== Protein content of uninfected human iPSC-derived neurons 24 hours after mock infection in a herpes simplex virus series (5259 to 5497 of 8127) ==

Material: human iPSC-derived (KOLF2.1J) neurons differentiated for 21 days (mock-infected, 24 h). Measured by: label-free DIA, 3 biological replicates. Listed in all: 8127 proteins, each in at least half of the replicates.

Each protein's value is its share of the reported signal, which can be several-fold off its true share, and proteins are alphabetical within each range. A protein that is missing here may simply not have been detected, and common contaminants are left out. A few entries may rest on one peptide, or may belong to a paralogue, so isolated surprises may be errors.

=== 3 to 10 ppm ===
gene	protein	matched species
ABCG1	ATP-binding cassette sub-family G member 1	Homo sapiens
ACBD5	Acyl-CoA-binding domain-containing protein 5	Homo sapiens
ACTR6	Actin-related protein 6	Homo sapiens
ACVR1	Activin receptor type-1	Homo sapiens
AFF4	AF4/FMR2 family member 4	Homo sapiens
AGPAT3	1-acyl-sn-glycerol-3-phosphate acyltransferase gamma	Homo sapiens
AJM1	Apical junction component 1 homolog	Homo sapiens
AKT2	RAC-beta serine/threonine-protein kinase	Homo sapiens
ANO6	Anoctamin-6	Homo sapiens
ANXA1	Annexin A1	Homo sapiens
AP4B1	AP-4 complex subunit beta-1	Homo sapiens
AP4M1	AP-4 complex subunit mu-1	Homo sapiens
AP5B1	AP-5 complex subunit beta-1	Homo sapiens
APBB2	Amyloid beta precursor protein binding family B member 2	Homo sapiens
APC	Adenomatous polyposis coli protein	Homo sapiens
APPL2	DCC-interacting protein 13-beta	Homo sapiens
ARHGEF40	Rho guanine nucleotide exchange factor 40	Homo sapiens
ARMC5	Armadillo repeat-containing protein 5	Homo sapiens
ARSK	Arylsulfatase K	Homo sapiens
BCAS2	Pre-mRNA-splicing factor SPF27	Homo sapiens
BCHE	Cholinesterase	Homo sapiens
BET1	BET1 homolog	Homo sapiens
BLTP1	Bridge-like lipid transfer protein family member 1	Homo sapiens
BMERB1	bMERB domain-containing protein 1	Homo sapiens
BRK1	Protein BRICK1	Homo sapiens
BUD13	BUD13 homolog	Homo sapiens
C12orf57	Protein C10	Homo sapiens
C2CD2	C2 domain-containing protein 2	Homo sapiens
CAMKMT	Calmodulin-lysine N-methyltransferase	Homo sapiens
CCNL1	Cyclin-L1	Homo sapiens
CDH10	Cadherin-10	Homo sapiens
CDK17	Cyclin-dependent kinase 17	Homo sapiens
CDYL2	Chromodomain Y-like protein 2	Homo sapiens
CHSY1	Chondroitin sulfate synthase 1	Homo sapiens
CLTB	Clathrin light chain B	Homo sapiens
CLYBL	Citramalyl-CoA lyase, mitochondrial	Homo sapiens
COG7	Conserved oligomeric Golgi complex subunit 7	Homo sapiens
COMMD10	COMM domain-containing protein 10	Homo sapiens
COQ10A	Coenzyme Q-binding protein COQ10 homolog A, mitochondrial	Homo sapiens
COQ9	Ubiquinone biosynthesis protein COQ9, mitochondrial	Homo sapiens
COX17	Cytochrome c oxidase copper chaperone	Homo sapiens
CROCC	Rootletin	Homo sapiens
CRYL1	Lambda-crystallin homolog	Homo sapiens
CTH	Cystathionine gamma-lyase	Homo sapiens
CUEDC1	CUE domain-containing protein 1	Homo sapiens
CYB5R2	NADH-cytochrome b5 reductase 2	Homo sapiens
DAXX	Death domain-associated protein 6	Homo sapiens
DCAF8	DDB1- and CUL4-associated factor 8	Homo sapiens
DCUN1D3	DCN1-like protein 3	Homo sapiens
DDX19B	ATP-dependent RNA helicase DDX19B	Homo sapiens
DEGS1	Sphingolipid delta(4)-desaturase DES1	Homo sapiens
DENND1A	DENN domain-containing protein 1A	Homo sapiens
DENND2A	DENN domain-containing protein 2A	Homo sapiens
DFFB	DNA fragmentation factor subunit beta	Homo sapiens
DHPS	Deoxyhypusine synthase	Homo sapiens
DNAJC30	DnaJ homolog subfamily C member 30, mitochondrial	Homo sapiens
DNTTIP2	Deoxynucleotidyltransferase terminal-interacting protein 2	Homo sapiens
ELOA	Elongin-A	Homo sapiens
ENDOG	Endonuclease G, mitochondrial	Homo sapiens
ENSA	Alpha-endosulfine	Homo sapiens
EPHX2	Bifunctional epoxide hydrolase 2	Homo sapiens
EXT2	Exostosin-2	Homo sapiens
FAAP100	Fanconi anemia core complex-associated protein 100	Homo sapiens
FAIM	Fas apoptotic inhibitory molecule 1	Homo sapiens
FAM120C	Constitutive coactivator of PPAR-gamma-like protein 2	Homo sapiens
FANCI	Fanconi anemia group I protein	Homo sapiens
FASTKD1	FAST kinase domain-containing protein 1, mitochondrial	Homo sapiens
FAT1	Protocadherin Fat 1	Homo sapiens
FAXC	Failed axon connections homolog	Homo sapiens
FBXO3	F-box only protein 3	Homo sapiens
FUCA2	Plasma alpha-L-fucosidase	Homo sapiens
GABPA	GA-binding protein alpha chain	Homo sapiens
GALT	Galactose-1-phosphate uridylyltransferase	Homo sapiens
GARNL3	GTPase-activating Rap/Ran-GAP domain-like protein 3	Homo sapiens
GATAD2A	Transcriptional repressor p66-alpha	Homo sapiens
GATAD2B	Transcriptional repressor p66-beta	Homo sapiens
gB	Envelope glycoprotein B	Varicella-zoster virus
GCAT	2-amino-3-ketobutyrate coenzyme A ligase, mitochondrial	Homo sapiens
GCLM	Glutamate--cysteine ligase regulatory subunit	Homo sapiens
GFRA1	GDNF family receptor alpha-1	Homo sapiens
GMEB2/GMEB1	Glucocorticoid modulatory element-binding protein 2	Homo sapiens
GOLGA8B/GOLGA8A	Golgin subfamily A member 8B	Homo sapiens
GPX7	Glutathione peroxidase 7	Homo sapiens
GRM3	Metabotropic glutamate receptor 3	Homo sapiens
GRM8/GRM7	Metabotropic glutamate receptor 8	Homo sapiens
GTF2H2/GTF2H2C	General transcription factor IIH subunit 2	Homo sapiens
H2AC4/H2AC6/H2AC25	Histone H2A type 1-B/E	Homo sapiens
HPS6	BLOC-2 complex member HPS6	Homo sapiens
IGDCC3	Immunoglobulin superfamily DCC subclass member 3	Homo sapiens
INSR	Insulin receptor	Homo sapiens
IP6K1	Inositol hexakisphosphate kinase 1	Homo sapiens
ITSN2	Intersectin-2	Homo sapiens
JAG2	Protein jagged-2	Homo sapiens
KCNB2/KCNB1	Potassium voltage-gated channel subfamily B member 2	Homo sapiens
KCNC1	Voltage-gated potassium channel KCNC1	Homo sapiens
KCNJ6	G protein-activated inward rectifier potassium channel 2	Homo sapiens
KCTD10	BTB/POZ domain-containing adapter for CUL3-mediated RhoA degradation protein 3	Homo sapiens
KCTD8	BTB/POZ domain-containing protein KCTD8	Homo sapiens
KHDRBS2	KH domain-containing, RNA-binding, signal transduction-associated protein 2	Homo sapiens
KLHDC4	Kelch domain-containing protein 4	Homo sapiens
KLHL11	Kelch-like protein 11	Homo sapiens
LACTB2	Endoribonuclease LACTB2	Homo sapiens
LAMB1	Laminin subunit beta-1	Homo sapiens
LAMTOR1	Ragulator complex protein LAMTOR1	Homo sapiens
LDLR	Low-density lipoprotein receptor	Homo sapiens
LEO1	RNA polymerase-associated protein LEO1	Homo sapiens
LMBR1	Limb region 1 protein homolog	Homo sapiens
LPP	Lipoma-preferred partner	Homo sapiens
LRP8	Low-density lipoprotein receptor-related protein 8	Homo sapiens
LRRTM3	Leucine-rich repeat transmembrane neuronal protein 3	Homo sapiens
LRRTM4	Leucine-rich repeat transmembrane neuronal protein 4	Homo sapiens
MANEAL	Glycoprotein endo-alpha-1,2-mannosidase-like protein	Homo sapiens
MBD1	Methyl-CpG-binding domain protein 1	Homo sapiens
MCM3AP	Germinal-center associated nuclear protein	Homo sapiens
MEAF6	Chromatin modification-related protein MEAF6	Homo sapiens
MED17	Mediator of RNA polymerase II transcription subunit 17	Homo sapiens
MPHOSPH10	U3 small nucleolar ribonucleoprotein protein MPP10	Homo sapiens
MPV17	Mitochondrial inner membrane protein Mpv17	Homo sapiens
MRPL12	Large ribosomal subunit protein bL12m	Homo sapiens
MRPL51	Large ribosomal subunit protein mL51	Homo sapiens
MTG1	Mitochondrial ribosome-associated GTPase 1	Homo sapiens
MTX3	Metaxin-3	Homo sapiens
NAA80	N-alpha-acetyltransferase 80	Homo sapiens
NCOA2	Nuclear receptor coactivator 2	Homo sapiens
NDOR1	NADPH-dependent diflavin oxidoreductase 1	Homo sapiens
NDUFB11	NADH dehydrogenase [ubiquinone] 1 beta subcomplex subunit 11, mitochondrial	Homo sapiens
NFU1	NFU1 iron-sulfur cluster scaffold homolog, mitochondrial	Homo sapiens
NSD3	Histone-lysine N-methyltransferase NSD3	Homo sapiens
NSMCE1	Non-structural maintenance of chromosomes element 1 homolog	Homo sapiens
ORC2	Origin recognition complex subunit 2	Homo sapiens
OXNAD1	Oxidoreductase NAD-binding domain-containing protein 1	Homo sapiens
P4HTM	Transmembrane prolyl 4-hydroxylase	Homo sapiens
PALM2AKAP2	PALM2-AKAP2 fusion protein	Homo sapiens
PAN3	PAN2-PAN3 deadenylation complex subunit PAN3	Homo sapiens
PARN	Poly(A)-specific ribonuclease PARN	Homo sapiens
PARVA/PARVB	Alpha-parvin	Homo sapiens
PBX2/PBX3/PBX1	Pre-B-cell leukemia transcription factor 2	Homo sapiens
PCM1	Pericentriolar material 1 protein	Homo sapiens
PEX1	Peroxisomal ATPase PEX1	Homo sapiens
PEX3	Peroxisomal biogenesis factor 3	Homo sapiens
PFKFB2	6-phosphofructo-2-kinase/fructose-2,6-bisphosphatase 2	Homo sapiens
PHF2	Lysine-specific demethylase PHF2	Homo sapiens
PHF20L1	PHD finger protein 20-like protein 1	Homo sapiens
PIAS1	E3 SUMO-protein ligase PIAS1	Homo sapiens
PIK3CB	Phosphatidylinositol 4,5-bisphosphate 3-kinase catalytic subunit beta isoform	Homo sapiens
PIK3R2	Phosphatidylinositol 3-kinase regulatory subunit beta	Homo sapiens
PIR	Pirin	Homo sapiens
PNMA8B	Paraneoplastic antigen-like protein 8B	Homo sapiens
POLD2	DNA polymerase delta subunit 2	Homo sapiens
POLR1D	DNA-directed RNA polymerases I and III subunit RPAC2	Homo sapiens
POLR3B	DNA-directed RNA polymerase III subunit RPC2	Homo sapiens
POLR3C	DNA-directed RNA polymerase III subunit RPC3	Homo sapiens
POLRMT	DNA-directed RNA polymerase, mitochondrial	Homo sapiens
POMT1	Protein O-mannosyl-transferase 1	Homo sapiens
PPP4R2	Serine/threonine-protein phosphatase 4 regulatory subunit 2	Homo sapiens
PRCC	Proline-rich protein PRCC	Homo sapiens
PRKCG	Protein kinase C gamma type	Homo sapiens
PRMT3	Protein arginine N-methyltransferase 3	Homo sapiens
PRSS35	Inactive serine protease 35	Homo sapiens
PTPRE	Receptor-type tyrosine-protein phosphatase epsilon	Homo sapiens
PTPRN2	Receptor-type tyrosine-protein phosphatase N2	Homo sapiens
PTPRU	Receptor-type tyrosine-protein phosphatase U	Homo sapiens
PWWP2A	PWWP domain-containing protein 2A	Homo sapiens
R3HCC1L	Coiled-coil domain-containing protein R3HCC1L	Homo sapiens
RAB27B	Ras-related protein Rab-27B	Homo sapiens
RAB31	Ras-related protein Rab-31	Homo sapiens
RADIL	Ras-associating and dilute domain-containing protein	Homo sapiens
RAMAC	RNA guanine-N7 methyltransferase activating subunit	Homo sapiens
RBAK/ZNF22/ZNF605/…	RB-associated KRAB zinc finger protein	Homo sapiens
RBM19	Probable RNA-binding protein 19	Homo sapiens
RBM34	RNA-binding protein 34	Homo sapiens
RCE1	CAAX prenyl protease 2	Homo sapiens
RING1	E3 ubiquitin-protein ligase RING1	Homo sapiens
RIOX1	Ribosomal oxygenase 1	Homo sapiens
RNF41	E3 ubiquitin-protein ligase NRDP1	Homo sapiens
ROCK1	Rho-associated protein kinase 1	Homo sapiens
RRP8	Ribosomal RNA-processing protein 8	Homo sapiens
RXRB	Retinoic acid receptor RXR-beta	Homo sapiens
S100A9	Protein S100-A9	Homo sapiens
SANBR	SANT and BTB domain regulator of class switch recombination	Homo sapiens
SCYL3	Protein-associating with the carboxyl-terminal domain of ezrin	Homo sapiens
SENP8	Sentrin-specific protease 8	Homo sapiens
SERPINB8	Serpin B8	Homo sapiens
SESN2/SESN3	Sestrin-2	Homo sapiens
SGTB	Small glutamine-rich tetratricopeptide repeat-containing protein beta	Homo sapiens
SHC2	SHC-transforming protein 2	Homo sapiens
SIAE	Sialate O-acetylesterase	Homo sapiens
SLC25A26	Mitochondrial S-adenosylmethionine carrier protein	Homo sapiens
SLC25A27	Mitochondrial uncoupling protein 4	Homo sapiens
SLC4A1AP	Kanadaptin	Homo sapiens
SREBF2	Sterol regulatory element-binding protein 2	Homo sapiens
STAM2	Signal transducing adapter molecule 2	Homo sapiens
STARD7	StAR-related lipid transfer protein 7, mitochondrial	Homo sapiens
STIM2	Stromal interaction molecule 2	Homo sapiens
STK11	Serine/threonine-protein kinase STK11	Homo sapiens
TATDN3	Deoxyribonuclease TATDN3	Homo sapiens
TBC1D14	TBC1 domain family member 14	Homo sapiens
TBC1D25	TBC1 domain family member 25	Homo sapiens
TFB2M	Dimethyladenosine transferase 2, mitochondrial	Homo sapiens
THG1L	Probable tRNA(His) guanylyltransferase	Homo sapiens
THOC7	THO complex subunit 7	Homo sapiens
TK2	Thymidine kinase 2, mitochondrial	Homo sapiens
TLE5	TLE family member 5	Homo sapiens
TMEM106B	Transmembrane protein 106B	Homo sapiens
TMEM209	Transmembrane protein 209	Homo sapiens
TMEM214	Transmembrane protein 214	Homo sapiens
TMEM231	Transmembrane protein 231	Homo sapiens
TOE1	Target of EGR1 protein 1	Homo sapiens
TPGS1	Tubulin polyglutamylase complex subunit 1	Homo sapiens
TRIP13	Pachytene checkpoint protein 2 homolog	Homo sapiens
TRMU	Mitochondrial tRNA-specific 2-thiouridylase 1	Homo sapiens
TSPYL4	Testis-specific Y-encoded-like protein 4	Homo sapiens
TTC9B	Tetratricopeptide repeat protein 9B	Homo sapiens
TTI2	TELO2-interacting protein 2	Homo sapiens
TTN/ZC3H13	Titin	Homo sapiens
UBQLN1	Ubiquilin-1	Homo sapiens
UBXN2B	UBX domain-containing protein 2B	Homo sapiens
UHRF1	E3 ubiquitin-protein ligase UHRF1	Homo sapiens
UNC45A	Protein unc-45 homolog A	Homo sapiens
UQCRB	Cytochrome b-c1 complex subunit 7	Homo sapiens
URI1	Unconventional prefoldin RPB5 interactor 1	Homo sapiens
USP31	Ubiquitin carboxyl-terminal hydrolase 31	Homo sapiens
UTP18	U3 small nucleolar RNA-associated protein 18 homolog	Homo sapiens
UTRN	Utrophin	Homo sapiens
UXT	Protein UXT	Homo sapiens
VARS2	Valine--tRNA ligase, mitochondrial	Homo sapiens
VASH1	Tubulinyl-Tyr carboxypeptidase 1	Homo sapiens
WDHD1	WD repeat and HMG-box DNA-binding protein 1	Homo sapiens
WDR81	WD repeat-containing protein 81	Homo sapiens
XYLT1	Xylosyltransferase 1	Homo sapiens
YIPF6	Protein YIPF6	Homo sapiens
YTHDC2	3'-5' RNA helicase YTHDC2	Homo sapiens
YTHDF2	YTH domain-containing family protein 2	Homo sapiens
ZC3H18	Zinc finger CCCH domain-containing protein 18	Homo sapiens
ZC3H7A	Zinc finger CCCH domain-containing protein 7A	Homo sapiens
ZFYVE9	Zinc finger FYVE domain-containing protein 9	Homo sapiens
ZNF428	Zinc finger protein 428	Homo sapiens
ZNF687	Zinc finger protein 687	Homo sapiens
ZNF689	Zinc finger protein 689	Homo sapiens